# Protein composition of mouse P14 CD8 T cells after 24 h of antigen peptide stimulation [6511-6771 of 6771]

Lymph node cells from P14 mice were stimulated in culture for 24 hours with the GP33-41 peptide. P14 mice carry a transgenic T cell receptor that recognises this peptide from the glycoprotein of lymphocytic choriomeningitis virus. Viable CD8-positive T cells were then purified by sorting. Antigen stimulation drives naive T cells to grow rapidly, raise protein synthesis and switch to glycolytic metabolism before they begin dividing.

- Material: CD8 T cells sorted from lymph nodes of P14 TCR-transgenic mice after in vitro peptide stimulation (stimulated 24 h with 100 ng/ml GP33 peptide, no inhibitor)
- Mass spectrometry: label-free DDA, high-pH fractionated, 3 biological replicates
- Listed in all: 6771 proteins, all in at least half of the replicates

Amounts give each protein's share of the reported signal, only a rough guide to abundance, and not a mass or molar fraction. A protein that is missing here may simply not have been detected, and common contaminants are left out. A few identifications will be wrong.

| rank | gene | protein id | protein name | share (ppm) | detected in |
| --- | --- | --- | --- | --- | --- |
| 6511 | Il10rb | Q61190 | Interleukin-10 receptor subunit beta | 0.95 | 2/3 |
| 6512 | Mtfr2 | Q8VED8 | Mitochondrial fission regulator 2 | 0.95 | 2/3 |
| 6513 | Nr4a2 | Q06219 | Nuclear receptor subfamily 4 group A member 2 | 0.94 | 3/3 |
| 6514 | Nr1h2 | Q60644 | Oxysterols receptor LXR-beta | 0.94 | 3/3 |
| 6515 | Znf507 | Q6ZPY5 | Zinc finger protein 507 | 0.94 | 2/3 |
| 6516 | Msantd4 | Q91YU3 | Myb/SANT-like DNA-binding domain-containing protein 4 | 0.94 | 3/3 |
| 6517 | Spin4 | Q8K1L2 | Spindlin-4 | 0.94 | 2/3 |
| 6518 | Knstrn | Q9D9Z1 | Small kinetochore-associated protein | 0.94 | 2/3 |
| 6519 | Arid3a | Q62431 | AT-rich interactive domain-containing protein 3A | 0.94 | 3/3 |
| 6520 | Optn | Q8K3K8 | Optineurin | 0.93 | 2/3 |
| 6521 | Ero1b | Q8R2E9 | ERO1-like protein beta | 0.93 | 2/3 |
| 6522 | Ap4s1 | Q9WVL1 | AP-4 complex subunit sigma-1 | 0.93 | 2/3 |
| 6523 | Mtmr4 | Q91XS1 | Phosphatidylinositol-3,5-bisphosphate 3-phosphatase MTMR4 | 0.93 | 2/3 |
| 6524 | Smpd1 | Q04519 | Sphingomyelin phosphodiesterase | 0.93 | 3/3 |
| 6525 | Naaa | Q9D7V9 | N-acylethanolamine-hydrolyzing acid amidase | 0.91 | 3/3 |
| 6526 | Fyco1 | Q8VDC1 | FYVE and coiled-coil domain-containing protein 1 | 0.91 | 2/3 |
| 6527 | Bltp3a | B2KF50 | Bridge-like lipid transfer protein family member 3A | 0.91 | 3/3 |
| 6528 | Rap2a | Q80ZJ1 | Ras-related protein Rap-2a | 0.91 | 3/3 |
| 6529 | Mon1a | Q6PDG8 | Vacuolar fusion protein MON1 homolog A | 0.91 | 3/3 |
| 6530 | Borcs5 | Q9D920 | BLOC-1-related complex subunit 5 | 0.91 | 2/3 |
| 6531 | Pdia5 | Q921X9 | Protein disulfide-isomerase A5 | 0.9 | 3/3 |
| 6532 | Trmt44 | Q9D2Q2 | Probable tRNA (uracil-O(2)-)-methyltransferase | 0.9 | 2/3 |
| 6533 | Trak1 | Q6PD31 | Trafficking kinesin-binding protein 1 | 0.9 | 2/3 |
| 6534 | Clk4 | O35493 | Dual specificity protein kinase CLK4 | 0.9 | 2/3 |
| 6535 | Cnep1r1 | Q3UJ81 | Nuclear envelope phosphatase-regulatory subunit 1 | 0.9 | 2/3 |
| 6536 | Snx25 | Q3ZT31 | Sorting nexin-25 | 0.9 | 3/3 |
| 6537 | Rsrp1 | Q3UC65 | Arginine/serine-rich protein 1 | 0.89 | 3/3 |
| 6538 | Rbm43 | Q99J64 | RNA-binding protein 43 | 0.89 | 2/3 |
| 6539 | C2cd2l | Q80X80 | Phospholipid transfer protein C2CD2L | 0.88 | 2/3 |
| 6540 | Abhd14a | Q922Q6 | Protein ABHD14A | 0.88 | 2/3 |
| 6541 | Kat14 | Q8CID0 | Cysteine-rich protein 2-binding protein | 0.88 | 2/3 |
| 6542 | Fam151b | D3YUE4 | Protein FAM151B | 0.88 | 2/3 |
| 6543 | Med11 | Q9D8C6 | Mediator of RNA polymerase II transcription subunit 11 | 0.88 | 2/3 |
| 6544 | Cybb | Q61093 | NADPH oxidase 2 | 0.87 | 3/3 |
| 6545 | Rmnd1 | Q8CI78 | Required for meiotic nuclear division protein 1 homolog | 0.87 | 2/3 |
| 6546 | Cbx7 | Q8VDS3 | Chromobox protein homolog 7 | 0.87 | 2/3 |
| 6547 | Naa80 | Q9R123 | N-alpha-acetyltransferase 80 | 0.87 | 2/3 |
| 6548 | Fam221a | Q8C790 | Protein FAM221A | 0.87 | 2/3 |
| 6549 | Josd2 | Q9CR30 | Josephin-2 | 0.87 | 2/3 |
| 6550 | FRRS1 | Q8K385 | Ferric-chelate reductase 1 | 0.87 | 2/3 |
| 6551 | Sestd1 | Q80UK0 | SEC14 domain and spectrin repeat-containing protein 1 | 0.86 | 3/3 |
| 6552 | Crem | P27699 | cAMP-responsive element modulator | 0.86 | 2/3 |
| 6553 | Manea | Q6NXH2 | Glycoprotein endo-alpha-1,2-mannosidase | 0.86 | 3/3 |
| 6554 | Arl15 | Q8BGR6 | ADP-ribosylation factor-like protein 15 | 0.85 | 3/3 |
| 6555 | Rab34 | Q64008 | Ras-related protein Rab-34 | 0.85 | 2/3 |
| 6556 | Tmem41a | Q9D8U2 | Transmembrane protein 41A | 0.85 | 2/3 |
| 6557 | Fbxo46 | Q8BG80 | F-box only protein 46 | 0.85 | 3/3 |
| 6558 | Mroh1 | E0CZ22 | Maestro heat-like repeat-containing protein family member 1 | 0.84 | 2/3 |
| 6559 | Slfn8 | B1ARD8 | Schlafen family member 8 | 0.84 | 3/3 |
| 6560 | Mettl4 | Q3U034 | N(6)-adenine-specific methyltransferase METTL4 | 0.84 | 2/3 |
| 6561 | Kctd9 | Q80UN1 | BTB/POZ domain-containing protein KCTD9 | 0.84 | 2/3 |
| 6562 | Mrps18c | Q8R2L5 | Small ribosomal subunit protein bS18m | 0.83 | 2/3 |
| 6563 | Tmem237 | Q3V0J1 | Transmembrane protein 237 | 0.83 | 3/3 |
| 6564 | Neurl4 | Q5NCX5 | Neuralized-like protein 4 | 0.83 | 2/3 |
| 6565 | Gpc1 | Q9QZF2 | Glypican-1 | 0.83 | 2/3 |
| 6566 | Mrs2 | Q5NCE8 | Magnesium transporter MRS2 homolog, mitochondrial | 0.83 | 3/3 |
| 6567 | Azi2 | Q9QYP6 | 5-azacytidine-induced protein 2 | 0.83 | 3/3 |
| 6568 | Armcx3 | Q8BHS6 | Armadillo repeat-containing X-linked protein 3 | 0.82 | 2/3 |
| 6569 | Ssx2ip | Q8VC66 | Afadin- and alpha-actinin-binding protein | 0.81 | 2/3 |
| 6570 | Tmem147 | Q9CQG6 | BOS complex subunit TMEM147 | 0.81 | 3/3 |
| 6571 | Rinl | Q80UW3 | Ras and Rab interactor-like protein | 0.81 | 2/3 |
| 6572 | Lrsam1 | Q80ZI6 | E3 ubiquitin-protein ligase LRSAM1 | 0.81 | 3/3 |
| 6573 | Ifitm2 | Q99J93 | Interferon-induced transmembrane protein 2 | 0.8 | 2/3 |
| 6574 | Q5EBG8 | Q5EBG8 | Uncharacterized protein C1orf50 homolog | 0.8 | 3/3 |
| 6575 | Fas | P25446 | Tumor necrosis factor receptor superfamily member 6 | 0.8 | 2/3 |
| 6576 | Lyrm7 | Q9DA03 | Complex III assembly factor LYRM7 | 0.79 | 2/3 |
| 6577 | Rnf157 | Q3TEL6 | E3 ubiquitin ligase Rnf157 | 0.79 | 2/3 |
| 6578 | Chka | O54804 | Choline kinase alpha | 0.79 | 2/3 |
| 6579 | Nf1 | Q04690 | Neurofibromin | 0.78 | 3/3 |
| 6580 | Nus1 | Q99LJ8 | Dehydrodolichyl diphosphate synthase complex subunit Nus1 | 0.78 | 2/3 |
| 6581 | Phaf1 | Q922R1 | Phagosome assembly factor 1 | 0.78 | 2/3 |
| 6582 | Bloc1s6 | Q9R0C0 | Biogenesis of lysosome-related organelles complex 1 subunit 6 | 0.77 | 2/3 |
| 6583 | Kctd20 | Q8CDD8 | BTB/POZ domain-containing protein KCTD20 | 0.77 | 2/3 |
| 6584 | Hmbox1 | Q8BJA3 | Homeobox-containing protein 1 | 0.77 | 2/3 |
| 6585 | Znf668 | Q8K2R5 | Zinc finger protein 668 | 0.77 | 2/3 |
| 6586 | Msl3 | Q9WVG9 | MSL complex subunit 3 | 0.77 | 2/3 |
| 6587 | Setdb2 | Q8C267 | Histone-lysine N-methyltransferase SETDB2 | 0.77 | 2/3 |
| 6588 | Fam20b | Q8VCS3 | Glycosaminoglycan xylosylkinase | 0.76 | 2/3 |
| 6589 | Sos2 | Q02384 | Son of sevenless homolog 2 | 0.76 | 2/3 |
| 6590 | Polr2f | P61219 | DNA-directed RNA polymerases I, II, and III subunit RPABC2 | 0.76 | 2/3 |
| 6591 | Cep57l1 | Q8VDS7 | Centrosomal protein CEP57L1 | 0.75 | 2/3 |
| 6592 | Cenpn | Q9CZW2 | Centromere protein N | 0.75 | 3/3 |
| 6593 | Zbtb40 | Q6PCS8 | Zinc finger and BTB domain containing 40 | 0.75 | 3/3 |
| 6594 | Q9CR55 | Q9CR55 | UPF0547 protein C16orf87 homolog | 0.74 | 2/3 |
| 6595 | Tubgcp5 | Q8BKN5 | Gamma-tubulin complex component 5 | 0.74 | 2/3 |
| 6596 | Tmc6 | Q7TN60 | Transmembrane channel-like protein 6 | 0.73 | 3/3 |
| 6597 | Rnf216 | P58283 | E3 ubiquitin-protein ligase RNF216 | 0.73 | 3/3 |
| 6598 | Tns1 | E9Q0S6 | Tensin-1 | 0.72 | 2/3 |
| 6599 | Atxn1l | P0C7T6 | Ataxin-1-like | 0.72 | 3/3 |
| 6600 | Q8WUR0 | Q8WUR0 | Protein C19orf12 homolog | 0.72 | 2/3 |
| 6601 | Marchf6 | Q6ZQ89 | E3 ubiquitin-protein ligase MARCHF6 | 0.72 | 2/3 |
| 6602 | Elk4 | P41158 | ETS domain-containing protein Elk-4 | 0.72 | 3/3 |
| 6603 | Znf276 | Q8CE64 | Zinc finger protein 276 | 0.72 | 2/3 |
| 6604 | Rest | Q8VIG1 | RE1-silencing transcription factor | 0.71 | 2/3 |
| 6605 | Relt | Q8BX43 | Tumor necrosis factor receptor superfamily member 19L | 0.71 | 2/3 |
| 6606 | Ppp6r2 | Q8R3Q2 | Serine/threonine-protein phosphatase 6 regulatory subunit 2 | 0.71 | 3/3 |
| 6607 | Atxn7l2 | B7ZCC4 | Ataxin 7-like 2 | 0.71 | 2/3 |
| 6608 | Coa5 | Q99M07 | Cytochrome c oxidase assembly factor 5 | 0.71 | 2/3 |
| 6609 | Sipa1l3 | G3X9J0 | Signal-induced proliferation-associated 1-like protein 3 | 0.7 | 2/3 |
| 6610 | Zfyve21 | Q8VCM3 | Zinc finger FYVE domain-containing protein 21 | 0.7 | 2/3 |
| 6611 | Phf19 | Q9CXG9 | PHD finger protein 19 | 0.7 | 2/3 |
| 6612 | Ticrr | Q8BQ33 | Treslin | 0.7 | 3/3 |
| 6613 | Crim1 | Q9JLL0 | Cysteine-rich motor neuron 1 protein | 0.7 | 2/3 |
| 6614 | Abcb1a | P21447 | ATP-dependent translocase ABCB1 | 0.7 | 2/3 |
| 6615 | Card19 | Q9D1I2 | Caspase recruitment domain-containing protein 19 | 0.69 | 2/3 |
| 6616 | Apc | Q61315 | Adenomatous polyposis coli protein | 0.69 | 2/3 |
| 6617 | Med30 | Q9CQI9 | Mediator of RNA polymerase II transcription subunit 30 | 0.69 | 2/3 |
| 6618 | Fancg | Q9EQR6 | Fanconi anemia group G protein homolog | 0.69 | 2/3 |
| 6619 | Trappc14 | Q3UTZ3 | Trafficking protein particle complex subunit 14 | 0.68 | 3/3 |
| 6620 | Reep2 | Q8VCD6 | Receptor expression-enhancing protein 2 | 0.68 | 3/3 |
| 6621 | Znf746 | Q3U133 | Zinc finger protein 746 | 0.67 | 2/3 |
| 6622 | Ptgfrn | Q9WV91 | Prostaglandin F2 receptor negative regulator | 0.67 | 3/3 |
| 6623 | Maml2 | F6U238 | Mastermind like transcriptional coactivator 2 | 0.67 | 2/3 |
| 6624 | Arhgdig | Q62160 | Rho GDP-dissociation inhibitor 3 | 0.67 | 2/3 |
| 6625 | Nphp3 | Q7TNH6 | Nephrocystin-3 | 0.67 | 2/3 |
| 6626 | Efcab2 | Q9CQ46 | Dynein regulatory complex protein 8 | 0.67 | 2/3 |
| 6627 | Csnk1g2 | Q8BVP5 | Casein kinase I isoform gamma-2 | 0.66 | 2/3 |
| 6628 | Fuca2 | Q99KR8 | Plasma alpha-L-fucosidase | 0.66 | 2/3 |
| 6629 | Faap24 | Q8BHL6 | Fanconi anemia core complex-associated protein 24 | 0.66 | 2/3 |
| 6630 | Fbxl18 | F8VQK6 | F-box and leucine-rich repeat protein 18 | 0.66 | 2/3 |
| 6631 | Dync2h1 | Q45VK7 | Cytoplasmic dynein 2 heavy chain 1 | 0.64 | 2/3 |
| 6632 | Kiaa0319l | Q8K135 | Dyslexia-associated protein KIAA0319-like protein | 0.64 | 2/3 |
| 6633 | Lcmt2 | Q8BYR1 | tRNA wybutosine-synthesizing protein 4 | 0.64 | 3/3 |
| 6634 | Col6a3 | J3QQ16 | Collagen, type VI, alpha 3 | 0.64 | 2/3 |
| 6635 | Il17ra | Q60943 | Interleukin-17 receptor A | 0.64 | 2/3 |
| 6636 | Cep72 | Q9D3R3 | Centrosomal protein of 72 kDa | 0.63 | 3/3 |
| 6637 | Tfeb | Q9R210 | Transcription factor EB | 0.63 | 2/3 |
| 6638 | Def8 | Q99J78 | Differentially expressed in FDCP 8 | 0.63 | 2/3 |
| 6639 | Pip4p2 | Q9CZX7 | Type 2 phosphatidylinositol 4,5-bisphosphate 4-phosphatase | 0.63 | 2/3 |
| 6640 | Mplkip | Q9D011 | M-phase-specific PLK1-interacting protein | 0.63 | 2/3 |
| 6641 | Cd22 | P35329 | B-cell receptor CD22 | 0.63 | 2/3 |
| 6642 | Sorbs1 | Q62417 | Sorbin and SH3 domain-containing protein 1 | 0.63 | 2/3 |
| 6643 | Iqce | Q6PCQ0 | IQ domain-containing protein E | 0.63 | 3/3 |
| 6644 | Ubxn8 | Q9QZ49 | UBX domain-containing protein 8 | 0.62 | 2/3 |
| 6645 | Pter | Q60866 | N-acetyltaurine hydrolase | 0.62 | 2/3 |
| 6646 | Lgmn | O89017 | Legumain | 0.62 | 2/3 |
| 6647 | Extl2 | Q9ES89 | Exostosin-like 2 | 0.62 | 3/3 |
| 6648 | Phc1 | Q64028 | Polyhomeotic-like protein 1 | 0.62 | 2/3 |
| 6649 | Alkbh1 | P0CB42 | Nucleic acid dioxygenase ALKBH1 | 0.62 | 2/3 |
| 6650 | Parp12 | Q8BZ20 | Protein mono-ADP-ribosyltransferase PARP12 | 0.62 | 2/3 |
| 6651 | Whamm | Q571B6 | WASP homolog-associated protein with actin, membranes and microtubules | 0.62 | 2/3 |
| 6652 | Pomt2 | Q8BGQ4 | Protein O-mannosyl-transferase 2 | 0.61 | 3/3 |
| 6653 | Rassf7 | Q9DD19 | Ras association domain-containing protein 7 | 0.61 | 2/3 |
| 6654 | Sytl1 | Q99N80 | Synaptotagmin-like protein 1 | 0.61 | 2/3 |
| 6655 | Nlgn2/Nlgn1 | Q69ZK9 | Neuroligin-2 | 0.61 | 3/3 |
| 6656 | Cd96 | Q3U0X8 | T-cell surface protein tactile | 0.61 | 2/3 |
| 6657 | Mfhas1 | Q3V1N1 | Malignant fibrous histiocytoma-amplified sequence 1 homolog | 0.6 | 2/3 |
| 6658 | Pja1 | O55176 | E3 ubiquitin-protein ligase Praja-1 | 0.6 | 2/3 |
| 6659 | Btg3 | P50615 | Protein BTG3 | 0.6 | 2/3 |
| 6660 | Abcg1 | Q64343 | ATP-binding cassette sub-family G member 1 | 0.59 | 3/3 |
| 6661 | Nfix | P70257 | Nuclear factor 1 X-type | 0.59 | 2/3 |
| 6662 | Mtrf1 | Q8K126 | Peptide chain release factor 1, mitochondrial | 0.59 | 3/3 |
| 6663 | Dhrsx | Q8VBZ0 | Polyprenol dehydrogenase | 0.59 | 3/3 |
| 6664 | Selenow | P63300 | Selenoprotein W | 0.58 | 2/3 |
| 6665 | Dtnbp1 | Q91WZ8 | Dysbindin | 0.58 | 3/3 |
| 6666 | Tmem14c | Q9CQN6 | Transmembrane protein 14C | 0.58 | 2/3 |
| 6667 | Bcl7a | Q9CXE2 | B-cell CLL/lymphoma 7 protein family member A | 0.58 | 3/3 |
| 6668 | Tmem41b | Q8K1A5 | Transmembrane protein 41B | 0.58 | 2/3 |
| 6669 | Nrip1 | Q8CBD1 | Nuclear receptor-interacting protein 1 | 0.57 | 2/3 |
| 6670 | Rundc1 | Q0VDN7 | RUN domain-containing protein 1 | 0.57 | 3/3 |
| 6671 | Fkbpl | O35450 | FK506-binding protein-like | 0.57 | 2/3 |
| 6672 | Snx8 | Q8CFD4 | Sorting nexin-8 | 0.56 | 2/3 |
| 6673 | Lrp10 | Q7TQH7 | Low-density lipoprotein receptor-related protein 10 | 0.56 | 2/3 |
| 6674 | Tgfbr1 | Q64729 | TGF-beta receptor type-1 | 0.56 | 2/3 |
| 6675 | Tfpt | Q3U1J1 | TCF3 fusion partner homolog | 0.56 | 2/3 |
| 6676 | Naa38 | Q9D2U5 | N-alpha-acetyltransferase 38, NatC auxiliary subunit | 0.55 | 2/3 |
| 6677 | Dcaf15 | Q6PFH3 | DDB1- and CUL4-associated factor 15 | 0.55 | 2/3 |
| 6678 | Spire1 | Q52KF3 | Protein spire homolog 1 | 0.55 | 2/3 |
| 6679 | Kifap3 | P70188 | Kinesin-associated protein 3 | 0.54 | 3/3 |
| 6680 | Ca12 | Q8CI85 | Carbonic anhydrase 12 | 0.53 | 2/3 |
| 6681 | Clip2 | Q9Z0H8 | CAP-Gly domain-containing linker protein 2 | 0.53 | 2/3 |
| 6682 | Dnajc14 | Q921R4 | DnaJ homolog subfamily C member 14 | 0.53 | 2/3 |
| 6683 | Sfi1 | Q3UZY0 | Protein SFI1 homolog | 0.53 | 2/3 |
| 6684 | Grcc10 | O35127 | Protein C10 | 0.53 | 2/3 |
| 6685 | Wdr13 | Q91V09 | WD repeat-containing protein 13 | 0.52 | 2/3 |
| 6686 | Yod1 | Q8CB27 | Ubiquitin thioesterase OTU1 | 0.52 | 2/3 |
| 6687 | Prpf40b | Q80W14 | Pre-mRNA-processing factor 40 homolog B | 0.52 | 2/3 |
| 6688 | Ctnnb1 | Q02248 | Catenin beta-1 | 0.52 | 2/3 |
| 6689 | Btbd2 | E9PY28 | BTB domain containing 2 | 0.51 | 2/3 |
| 6690 | Dnlz | Q9D113 | DNL-type zinc finger protein | 0.5 | 2/3 |
| 6691 | Ei24 | Q61070 | Etoposide-induced protein 2.4 | 0.5 | 2/3 |
| 6692 | Slc43a2 | Q8CGA3 | Large neutral amino acids transporter small subunit 4 | 0.5 | 2/3 |
| 6693 | Maml1 | Q6T264 | Mastermind-like protein 1 | 0.5 | 2/3 |
| 6694 | Ell2 | Q3UKU1 | RNA polymerase II elongation factor ELL2 | 0.5 | 2/3 |
| 6695 | Brpf3 | B2KF05 | Bromodomain and PHD finger-containing protein 3 | 0.5 | 2/3 |
| 6696 | Rgl2 | Q61193 | Ral guanine nucleotide dissociation stimulator-like 2 | 0.5 | 3/3 |
| 6697 | Znf740 | Q6NZQ6 | Zinc finger protein 740 | 0.5 | 2/3 |
| 6698 | Fbxo30 | Q8BJL1 | F-box only protein 30 | 0.5 | 2/3 |
| 6699 | Hemk1 | Q921L7 | MTRF1L release factor glutamine methyltransferase | 0.5 | 2/3 |
| 6700 | Q922C1 | Q922C1 | Uncharacterized protein C19orf44 homolog | 0.49 | 2/3 |
| 6701 | Fchsd1 | Q6PFY1 | F-BAR and double SH3 domains protein 1 | 0.49 | 2/3 |
| 6702 | Rnpepl1 | G5E872 | Aminopeptidase RNPEPL1 | 0.49 | 2/3 |
| 6703 | Pik3r2 | O08908 | Phosphatidylinositol 3-kinase regulatory subunit beta | 0.49 | 2/3 |
| 6704 | Fmnl3 | Q6ZPF4 | Formin-like protein 3 | 0.49 | 3/3 |
| 6705 | Kmt5c | Q6Q783 | Histone-lysine N-methyltransferase KMT5C | 0.49 | 2/3 |
| 6706 | Neu3 | Q9JMH7 | Sialidase-3 | 0.48 | 2/3 |
| 6707 | Ankrd49 | Q8VE42 | Ankyrin repeat domain-containing protein 49 | 0.48 | 2/3 |
| 6708 | Ptprj | Q64455 | Receptor-type tyrosine-protein phosphatase eta | 0.48 | 2/3 |
| 6709 | Atxn7 | Q8R4I1 | Ataxin-7 | 0.48 | 2/3 |
| 6710 | Tnfrsf10b | Q9QZM4 | Tumor necrosis factor receptor superfamily member 10B | 0.48 | 2/3 |
| 6711 | Ifnar1 | P33896 | Interferon alpha/beta receptor 1 | 0.47 | 2/3 |
| 6712 | E2f1 | Q61501 | Transcription factor E2F1 | 0.47 | 2/3 |
| 6713 | Btbd10 | Q80X66 | BTB/POZ domain-containing protein 10 | 0.47 | 2/3 |
| 6714 | Usb1 | Q91W78 | U6 snRNA phosphodiesterase 1 | 0.47 | 3/3 |
| 6715 | Abi2 | P62484 | Abl interactor 2 | 0.47 | 3/3 |
| 6716 | Caskin2 | Q8VHK1 | Caskin-2 | 0.47 | 2/3 |
| 6717 | Sdhaf2 | Q8C6I2 | Succinate dehydrogenase assembly factor 2, mitochondrial | 0.47 | 3/3 |
| 6718 | E2f5 | Q61502 | Transcription factor E2F5 | 0.46 | 2/3 |
| 6719 | Cd40 | P27512 | Tumor necrosis factor receptor superfamily member 5 | 0.46 | 2/3 |
| 6720 | Znf496 | Q5SXI5 | Zinc finger protein 496 | 0.46 | 2/3 |
| 6721 | Mospd1 | Q8VEL0 | Motile sperm domain-containing protein 1 | 0.45 | 2/3 |
| 6722 | Galnt4 | O08832 | Polypeptide N-acetylgalactosaminyltransferase 4 | 0.45 | 2/3 |
| 6723 | Syvn1 | Q9DBY1 | E3 ubiquitin-protein ligase synoviolin | 0.44 | 2/3 |
| 6724 | Unc93b1 | Q8VCW4 | Protein unc-93 homolog B1 | 0.43 | 2/3 |
| 6725 | Setd4 | P58467 | SET domain-containing protein 4 | 0.43 | 2/3 |
| 6726 | Ncoa4 | Q5U4H9 | Nuclear receptor coactivator 4 | 0.42 | 2/3 |
| 6727 | Taf10 | Q8K0H5 | Transcription initiation factor TFIID subunit 10 | 0.42 | 2/3 |
| 6728 | Col6a1 | Q04857 | Collagen alpha-1(VI) chain | 0.41 | 2/3 |
| 6729 | Uchl1 | Q9R0P9 | Ubiquitin carboxyl-terminal hydrolase isozyme L1 | 0.41 | 2/3 |
| 6730 | Qpctl | Q8BH73 | Glutaminyl-peptide cyclotransferase-like protein | 0.41 | 2/3 |
| 6731 | Syce2 | Q505B8 | Synaptonemal complex central element protein 2 | 0.4 | 2/3 |
| 6732 | Nme6 | O88425 | Nucleoside diphosphate kinase 6 | 0.4 | 2/3 |
| 6733 | Igkc | P01837 | Immunoglobulin kappa constant | 0.4 | 2/3 |
| 6734 | Fhip2b | Q80YR2 | FHF complex subunit HOOK-interacting protein 2B | 0.39 | 2/3 |
| 6735 | Cdc25a | P48964 | M-phase inducer phosphatase 1 | 0.39 | 2/3 |
| 6736 | Arxes2/Arxes1 | C0HK80 | Adipocyte-related X-chromosome expressed sequence 2 | 0.39 | 2/3 |
| 6737 | Rnf149 | Q3U2C5 | E3 ubiquitin-protein ligase RNF149 | 0.39 | 2/3 |
| 6738 | Spint2 | Q9WU03 | Kunitz-type protease inhibitor 2 | 0.39 | 2/3 |
| 6739 | Caprin2 | Q05A80 | Caprin-2 | 0.38 | 2/3 |
| 6740 | Ccndbp1 | Q3TVC7 | Cyclin-D1-binding protein 1 | 0.38 | 2/3 |
| 6741 | Wdsub1 | Q9D0I6 | WD repeat, SAM and U-box domain-containing protein 1 | 0.38 | 2/3 |
| 6742 | Chpf | Q6IQX7 | Chondroitin sulfate synthase 2 | 0.38 | 2/3 |
| 6743 | Ttl | P38585 | Tubulin--tyrosine ligase | 0.38 | 2/3 |
| 6744 | Ltb | P41155 | Lymphotoxin-beta | 0.37 | 3/3 |
| 6745 | Dmwd | Q08274 | Dystrophia myotonica WD repeat-containing protein | 0.35 | 2/3 |
| 6746 | Dnajc25 | A2ALW5 | DnaJ homolog subfamily C member 25 | 0.35 | 2/3 |
| 6747 | Klf2 | Q60843 | Krueppel-like factor 2 | 0.34 | 2/3 |
| 6748 | Syngr1 | O55100 | Synaptogyrin-1 | 0.34 | 2/3 |
| 6749 | B3gat3 | P58158 | Galactosylgalactosylxylosylprotein 3-beta-glucuronosyltransferase 3 | 0.33 | 2/3 |
| 6750 | Acot11 | Q8VHQ9 | Acyl-coenzyme A thioesterase 11 | 0.33 | 2/3 |
| 6751 | Q149G0 | Q149G0 | UPF0561 protein C2orf68 homolog | 0.33 | 2/3 |
| 6752 | Mocs2 | Q9Z223 | Molybdopterin synthase catalytic subunit | 0.33 | 2/3 |
| 6753 | Antxr2 | Q6DFX2 | Anthrax toxin receptor 2 | 0.32 | 2/3 |
| 6754 | Wdr35 | Q8BND3 | WD repeat-containing protein 35 | 0.31 | 2/3 |
| 6755 | Castor1 | Q9CWQ8 | Cytosolic arginine sensor for mTORC1 subunit 1 | 0.31 | 2/3 |
| 6756 | Ift57 | Q8BXG3 | Intraflagellar transport protein 57 homolog | 0.29 | 3/3 |
| 6757 | Ccdc85c | E9Q6B2 | Coiled-coil domain-containing protein 85C | 0.29 | 2/3 |
| 6758 | Senp5 | Q6NXL6 | Sentrin-specific protease 5 | 0.27 | 2/3 |
| 6759 | Sall2 | Q9QX96 | Sal-like protein 2 | 0.26 | 2/3 |
| 6760 | Znrf1 | Q91V17 | E3 ubiquitin-protein ligase ZNRF1 | 0.26 | 2/3 |
| 6761 | Gpr183 | Q3U6B2 | G-protein coupled receptor 183 | 0.25 | 2/3 |
| 6762 | Acvr1b | Q61271 | Activin receptor type-1B | 0.24 | 2/3 |
| 6763 | Brf2 | Q3UAW9 | Transcription factor IIIB 50 kDa subunit | 0.24 | 2/3 |
| 6764 | Ulk1 | O70405 | Serine/threonine-protein kinase ULK1 | 0.23 | 2/3 |
| 6765 | Rmnd5b | Q91YQ7 | E3 ubiquitin-protein transferase RMND5B | 0.22 | 2/3 |
| 6766 | Arhgef11 | Q68FM7 | Rho guanine nucleotide exchange factor 11 | 0.22 | 2/3 |
| 6767 | Creld1 | Q91XD7 | Protein disulfide isomerase Creld1 | 0.22 | 2/3 |
| 6768 | Gas2l3 | Q3UWW6 | GAS2-like protein 3 | 0.22 | 2/3 |
| 6769 | Ankrd26 | Q811D2 | Ankyrin repeat domain-containing protein 26 | 0.21 | 2/3 |
| 6770 | Map3k15 | A2AQW0 | Mitogen-activated protein kinase kinase kinase 15 | 0.16 | 2/3 |
| 6771 | Crat | P47934 | Carnitine O-acetyltransferase | 0.13 | 2/3 |